## WHSC1 (Uncharacterized protein) in Gallus gallus

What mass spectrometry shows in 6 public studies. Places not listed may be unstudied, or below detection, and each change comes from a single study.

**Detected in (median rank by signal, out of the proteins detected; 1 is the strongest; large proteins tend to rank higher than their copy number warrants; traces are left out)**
• bursa of Fabricius (Gallus gallus with Reticuloendotheliosis virus); rank 1900 of 5600 (1 study)
• midbrain; rank 2500 of 5800 (1 study)
• DT40 cells; rank 3500 of 6100 (1 study)
• chondrogenic micromass culture; rank 3800 of 5900 (1 study)

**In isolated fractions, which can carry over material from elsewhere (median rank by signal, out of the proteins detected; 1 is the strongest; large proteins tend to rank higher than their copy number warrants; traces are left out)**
• DT40 cells, chromatin; rank 630 of 4200 (1 study)

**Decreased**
• chondrogenic micromass cultures from chicken embryonic limb bud chondroprogenitor cells | day 15 vs day 1 of chondrogenic culture | quantified only in Day 1 (n=3)
• chondrogenic micromass cultures from chicken embryonic limb bud chondroprogenitor cells | day 6 vs day 1 of chondrogenic culture | 4.2× (n=3)

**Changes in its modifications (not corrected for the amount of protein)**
• S384+S387 phosphorylation (A0A3Q2TWQ9): chicken embryos (blastoderm) | cold storage at 16 °C for 1 day vs fresh | 1.8× lower (n=3)
• S384+S387 phosphorylation (A0A3Q2TWQ9): chicken embryos (blastoderm) | diapause (cold storage at 16 °C for about a week) vs fresh | 2× lower (n=3)
• S384+S387 phosphorylation (A0A3Q2TWQ9): chicken embryos (blastoderm) | 4 h incubation at 37.8 °C vs diapause | 3.4× higher (n=3)
• S516 phosphorylation (A0A3Q2UKJ4): chicken embryos (blastoderm) | 4 h incubation at 37.8 °C vs diapause | 1.3× higher (n=3)